MB21D2 – Mab-21 domain containing 2 in Chlorocebus sabaeus

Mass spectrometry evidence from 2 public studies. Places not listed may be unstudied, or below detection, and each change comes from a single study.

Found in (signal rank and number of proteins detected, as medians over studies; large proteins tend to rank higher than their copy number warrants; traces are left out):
Vero E6 cells — #2700 of 6100 (1 study)
Vero E6 cells (Chlorocebus sabaeus with Severe acute respiratory syndrome coronavirus 2) — #2900 of 6100 (1 study)
COS-7 cells — #3400 of 7900 (1 study)